RNF167 (E3 ubiquitin-protein ligase RNF167) in Homo sapiens

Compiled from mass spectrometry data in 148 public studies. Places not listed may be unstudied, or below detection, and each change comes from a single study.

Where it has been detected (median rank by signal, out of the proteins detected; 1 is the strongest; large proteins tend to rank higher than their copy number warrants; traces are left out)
choroid plexus organoids	#570 of 6300 (1 study)
sweat	#270 of 920 (2 studies, 270 to 280)
urine	#570 of 2000 (5 studies, 430 to 1300)
patient-derived tumoroids	#2300 of 6600 (1 study)
valve interstitial cells	#2700 of 7600 (1 study)
proximal tubular epithelial cells	#2500 of 6400 (1 study)
SW620 cells	#3000 of 7900 (1 study)
BT-549 cells	#2900 of 7000 (1 study)
melanoma cells	#3200 of 7400 (1 study)
K029A cells	#3100 of 6300 (1 study)
cultured adipocytes	#3000 of 6000 (1 study)
22Rv1 cells	#3000 of 5800 (2 studies, 2900 to 3100)
renal proximal tubular epithelial cells (Homo sapiens with BK polyomavirus)	#3600 of 7500 (1 study)
renal proximal tubular epithelial cells	#3600 of 7500 (1 study)
HEK293 cells	#3700 of 7200 (14 studies, middle half 3200 to 4800)
blood neutrophils	#2700 of 3900 (2 studies, 1900 to 3500)
cerebral organoids	#3400 of 6100 (1 study)
skin tumor	#3600 of 6500 (1 study)
Hep3B2.1-7 cells	#3600 of 6600 (1 study)
iPSC-derived midbrain dopaminergic neurons	#3700 of 6800 (2 studies, 3100 to 4300)
HAP1 cells	#3800 of 7100 (1 study)
vertebra	#3400 of 5700 (1 study)
vertebra bone marrow	#3300 of 5400 (1 study)
induced pluripotent stem cells	#4000 of 7900 (8 studies, middle half 3700 to 4500)
HFFF-TERT fibroblasts (Homo sapiens with Human betaherpesvirus 5)	#3600 of 6200 (1 study)
induced hepatocytes	#3600 of 5900 (1 study)
dermal fibroblasts	#4000 of 7200 (2 studies, 3000 to 4900)
HaCaT cells	#3600 of 5800 (1 study)
RKO cells	#4100 of 7300 (1 study)
fibroblasts (Homo sapiens with Human betaherpesvirus 5)	#4000 of 6900 (1 study)
urothelial cells (Homo sapiens with BK polyomavirus)	#4200 of 7500 (1 study)
DAOY cells	#4000 of 7000 (1 study)
HaCaT cells (Homo sapiens with Human alphaherpesvirus 1)	#3700 of 5800 (1 study)
iPSC-derived cardiomyocytes	#5100 of 11000 (1 study)
fibroblasts	#4100 of 7200 (2 studies, 4100 to 4200)
iPSC-derived astrocytes	#3800 of 6000 (2 studies, 3400 to 4200)
SH-SY5Y cells	#4500 of 8400 (3 studies, 2800 to 4800)
RD cells	#3500 of 5100 (1 study)
EBC-1 cells	#4200 of 7100 (1 study)
MCF7 cells	#4600 of 8600 (3 studies, 4500 to 5100)
MDA-MB-231 cells	#4400 of 7700 (3 studies, 4300 to 6500)
iPSC-derived retinal pigment epithelium	#4400 of 7600 (1 study)
WM239A cells	#4300 of 7200 (1 study)
A549 cells	#4500 of 7500 (6 studies, 3300 to 5100)
urothelial cells	#4500 of 7500 (1 study)
PC-3 cells	#4300 of 6900 (3 studies, 4200 to 4400)
A549-hACE2 cells	#4300 of 6700 (1 study)
N/TERT-1 keratinocytes	#4300 of 6900 (1 study)
SW480 cells	#4900 of 8500 (2 studies, 3300 to 6400)
kidney tubular epithelial cells	#5000 of 9200 (1 study)
HEK293T cells	#4500 of 7400 (1 study)
aortic endothelial cells	#5000 of 8600 (1 study)
A549-hACE2 cells (Homo sapiens with Severe acute respiratory syndrome coronavirus 2)	#4400 of 6700 (1 study)
pericytes (Homo sapiens with Severe acute respiratory syndrome coronavirus 2)	#4400 of 6500 (1 study)
A549-ACE2 cells	#4400 of 6300 (1 study)
A673 cells	#4400 of 6300 (1 study)
Huh7 cells	#5500 of 9800 (3 studies, 4200 to 5500)
NCI-H660 cells	#5400 of 9500 (1 study)
prostate cancer cells	#5500 of 9600 (1 study)
retinal pigment epithelium	#4700 of 7100 (1 study)
iPSC-derived macrophages	#5300 of 9100 (1 study)
SK-MEL-28 cells	#5800 of 11000 (1 study)
LP-1 cells	#5100 of 8100 (1 study)
HT-1080 cells	#5300 of 8900 (1 study)
blood outgrowth endothelial cells	#5100 of 8300 (1 study)
CD4+ T cells	#5000 of 7700 (2 studies, 4800 to 5200)
COR-L24 cells	#5300 of 8500 (1 study)
OPM-2 cells	#5200 of 8100 (1 study)
lung endothelial cells	#5300 of 8500 (1 study)
HFFF-TERT fibroblasts	#4900 of 7000 (1 study)
induced neurons	#5100 of 7600 (1 study)
HUVEC	#5400 of 8500 (1 study)
brain endothelial cells	#5600 of 8500 (1 study)
A375 cells	#5400 of 7900 (2 studies, 4600 to 6200)
lentoid bodies	#5700 of 8700 (1 study)
kidney endothelial cells	#5600 of 8500 (1 study)
BT-20 cells	#5500 of 8100 (1 study)
K562 cells	#5500 of 8100 (1 study)
liver endothelial cells	#5600 of 8400 (1 study)
ovarian tumor	#5900 of 8900 (1 study)
iPSC-derived neural cells	#5800 of 8300 (1 study)
embryoid bodies	#6200 of 9500 (1 study)
cardiac endothelial cells	#5900 of 8400 (1 study)
trophectoderm-like cells	#6000 of 8600 (1 study)
T-REx-293 cells	#6100 of 8900 (1 study)
1321N1 cells	#6800 of 11000 (1 study)
LS180 cells	#7200 of 11000 (1 study)
Merkel cell carcinoma xenograft tumor (Homo sapiens with Mus musculus)	#7200 of 11000 (1 study)

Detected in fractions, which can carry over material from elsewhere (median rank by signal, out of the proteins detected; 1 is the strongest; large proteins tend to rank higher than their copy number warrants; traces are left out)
A549 cells, late endosomes (Homo sapiens with Influenza A virus)	#180 of 7200 (1 study)
HEK293T cells, lysosomes	#420 of 2700 (1 study)
ARPE-19 cells, extracellular vesicles	#400 of 1700 (1 study)
A549 cells, early endosomes (Homo sapiens with Influenza A virus)	#870 of 7400 (1 study)
K562 cells, lysosomes	#660 of 3700 (1 study)
NLF cells, plasma membrane	#900 of 4300 (1 study)
metastatic melanoma tissue, extracellular vesicles	#1400 of 6000 (1 study)
NB-EBC1 cells, plasma membrane	#1300 of 5000 (1 study)
glioblastoma cells, mitochondria-associated membranes	#2100 of 7500 (1 study)

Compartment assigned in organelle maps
lysosome	Flp-In 293 cells, U2OS cells, liver, HEK293 cells, SGBS adipocytes, SGBS preadipocytes
Golgi apparatus, including endosome and lysosome	HCC827 cells, MCF7 cells, NCI-H322 cells, U251 cells

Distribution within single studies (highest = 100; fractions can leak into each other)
BT-549 cells 100, HCC1937 cells 67, LCC2 cells 62, MCF7 cells 61, down to SK-BR-3 cells 42
HCC1419 cells 100, MDA-MB-157 cells 77, SUM149PT cells 63, BT-20 cells 58, down to HCC38 cells 36
BT-549 cells 100, HCC1937 cells 65, HCC2157 cells 55, SUM185PE cells 42, down to MDA-MB-453 cells 30
COG-LL-317 cells 100, TALL-104 cells 88, COG-LL-394h cells 84, COG-LL-355h cells 80, down to NALL-1 cells 24
fractions of MDA-MB-231 cells: small extracellular vesicles 100, blebbisomes 59, large extracellular vesicles 54, motile vesicles 42

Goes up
DZNep vs vehicle, SARS-CoV-2 infected — primary normal human bronchial epithelial cells (NHBE) grown in culture — 2.2× (n=6)
FBL knockdown vs scrambled control, 96 h — cultured human cells — 1.4× (n=3)
STM METTL3 inhibitor vs DMSO — cultured human cells — 1.3× (n=4)
MG132 (from 2 h after infection) vs no MG132, in vaccinia virus infection at 12 h — human HFFF-TERT fibroblasts — 1.5× (n=3)
Torin2 (24 h) vs DMSO — human HMC3 microglial cells — 3.3× (n=3)
MERS-CoV infection (24 h) vs mock — human Huh7 hepatoma cells — 1.3× (n=3)
replicative senescent vs proliferative — NP-40-insoluble fraction of human IMR90 lung fibroblasts — quantified only in Senescent (n=4)
iPSC 201B7 vs parental dermal fibroblasts — human induced pluripotent stem cells 201B7 vs human dermal fibroblasts HDF1388 in culture — 1.6× (n=3)
chronic BRAF-inhibitor resistant vs parental, both DMSO-treated — human K029A melanoma cells — 2.2× (n=3)
MYLIP knockdown vs non-targeting control — lysosomes isolated by Lyso-IP from human K562 CRISPRi cells (total lysosomal extract) — 1.6× (n=3)
palbociclib (7 days) vs DMSO, serum-free medium for the last 24 h — human MDA-MB-231 breast cancer cells — 1.3× (n=3)
IFN-γ (48 h) vs no IFN-γ, both with PTP4A1 siRNA — human NCI-H1944 lung adenocarcinoma cells — 1.3× (n=3)
day 3 vs day 0 of neuronal induction, 2D culture — human ReNcell neural stem cells differentiated into neurons — 1.5× (n=2)
differentiation for 10 days vs undifferentiated, wild type — human SH-SY5Y neuroblastoma cells — 1.9× (n=3)
TA shRNA knockdown vs no knockdown, both with doxycycline for 9 days — human WaGa Merkel cell carcinoma cells — 1.9× (n=3)

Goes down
LPS (24 h) vs untreated — differentiated polarized monolayers of human ARPE-19 cells — 1.8× (n=3)
alpha variant SARS-CoV-2 (3 days) vs not infected — human Calu-3 lung adenocarcinoma cells — 1.3× (n=3)
embryoid bodies vs iPSCs — embryoid bodies differentiated from human hi12 iPSCs vs human hi12 induced pluripotent stem cells — 1.4× (n=3)
embryoid body differentiation vs undifferentiated stem cells — embryoid bodies differentiated from human HS980 embryonic stem cells vs human HS980 embryonic stem cells — 1.4× (n=3)
BI03058451 (1 µM, 24 h) vs DMSO — human HEK293 cells — 1.4× (n=3)
cycloheximide (100 µg/ml, 24 h) vs DMSO — human HEK293 cells — 1.5× (n=3)
CC-885 (1 µM, 24 h) vs DMSO — human HEK293 cells — 1.5× (n=3)
MLN4924 (2 µM, 24 h) vs DMSO — human HEK293T cells — 1.6× (n=3)
TSPAN2 overexpression vs CD63 overexpression — extracellular vesicles from human HEK-293T cells — quantified only in CD63 (n=3)
DMAC1 knockout vs wild type — human HEK293T cells — 1.5× (n=3)
NDUFAF1 knockout vs wild type — human HEK293T cells — 1.5× (n=3)
NDUFB10 knockout vs wild type — human HEK293T cells — 2.5× (n=3)
TIMMDC1 knockout vs wild type — human HEK293T cells — 1.6× (n=3)
ATP5PD knockout vs wild type — human HEK293T cells — 1.6× (n=3)
induced hepatocytes vs iPSCs, both control — induced hepatocytes differentiated from human iPSCs in culture vs human induced pluripotent stem cells — 2× (n=5)
Ngn2-induced neurons (18 days) vs hiPSCs — human hiPSC-derived Ngn2-induced neurons vs human hiPSCs — 29× (n=2)
day 7 of neuronal induction vs undifferentiated iPSCs — human iPSC-derived cells carrying doxycycline-inducible NGN2, cultured feeder-free — 2.1× (n=3)
day 14 of neuronal induction vs undifferentiated iPSCs — human iPSC-derived cells carrying doxycycline-inducible NGN2, cultured feeder-free — 1.6× (n=3)
day 4 of differentiation vs day 0 iPSCs — human Ff-I01 iPSCs differentiated into hepatocyte-like cells in 2D culture — 1.5× (n=2)
ATP6V1E1 knockdown vs non-targeting control — lysosomes isolated by Lyso-IP from human K562 CRISPRi cells (total lysosomal extract) — 1.5× (n=3)
compound T (48 h) vs DMSO — human LNCaP cells — 1.6× (n=3)
hypoxia (1% O2) vs normoxia — mitochondria isolated from human MCF-7 cells — 3.2×
long-term estrogen-deprived (LTED) vs parental, both serum-starved and unstimulated — human MCF7 breast cancer cells — 2.1× (n=3)
tamoxifen-resistant (TAMR) vs parental, both serum-starved and unstimulated — human MCF7 breast cancer cells — 2.1× (n=3)
M1 polarization (LPS + IFN-gamma) vs M2 polarization (IL-4 + IL-13) — in vitro polarized macrophages derived from blood monocytes of healthy donors — 3.6× (n=3)
IFN-γ (24 h) vs no IFN-γ, both with negative control siRNA — human NCI-H1944 lung adenocarcinoma cells — 1.7× (n=3)
IFN-γ (24 h) vs no IFN-γ, both with PTP4A1 siRNA — human NCI-H1944 lung adenocarcinoma cells — 1.4× (n=3)
PC3 prostate cancer cells vs benign RWPE-1 cells, both in MEM — human PC3 prostate cancer cells vs human RWPE-1 benign prostate epithelial cells — 2.2× (n=3)
compound T (48 h) vs DMSO — human PC3 cells — 1.6× (n=3)
palbociclib 6 days vs 2 days — human RPE1 cells arrested in G1 with palbociclib — 1.3× (n=3)
KSFM vs MEM culture medium in RWPE-1 cells — human RWPE-1 benign prostate epithelial cells — 3.1× (n=3)
acidic pH 6.4 vs pH 7.4, both in hypoxia — human SW1222 colorectal cancer cells — 1.8× (n=3)
TBXT-inhibiting DARPin D4 vs control DARPin E3_5, both with IGFBP3 knockout — human UM-Chor1 chordoma cells expressing Cas9 — 1.6× (n=3)

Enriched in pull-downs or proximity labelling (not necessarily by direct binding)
TMEM192-3xHA vs TMEM192-2xFLAG IP, in parental cells — lysosome immunoprecipitations from human 293T cells expressing tagged TMEM192 — quantified only in PAR HA LysoIP (n=4)
TMEM192-3xHA vs TMEM192-2xFLAG IP, in TECPR2 mutant cells — lysosome immunoprecipitations from human 293T cells expressing tagged TMEM192 — quantified only in MUT HA LysoIP (n=4)
FLAG-USP19 pull-down vs FLAG-MXRA8 pull-down — anti-FLAG pull-downs from human HEK293T cells — quantified only in USP19 bait (n=4)

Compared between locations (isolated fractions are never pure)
late vs early endosomes, infected without amphotericin B — Homo sapiens A549 cells — 7.9× higher (n=3)
membrane/organelle fraction vs cytosol, resting cells — Homo sapiens CD4+ T cells — 1.7× higher (n=3)
MoVes vs small EVs — extracellular vesicles from human MDA-MB-231 breast cancer cells — 2.2× lower (n=3)

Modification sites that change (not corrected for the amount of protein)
K223 ubiquitination (GlyGly-Lys) (Q9H6Y7): SARS-CoV-2 infection (24 h) vs mock — human A549-ACE2 cells — 2× lower (n=4)
S314 phosphorylation (Q9H6Y7): 10% serum (10 min) vs untreated — human cardiac myocytes (HCM) in culture — 34× lower (n=4)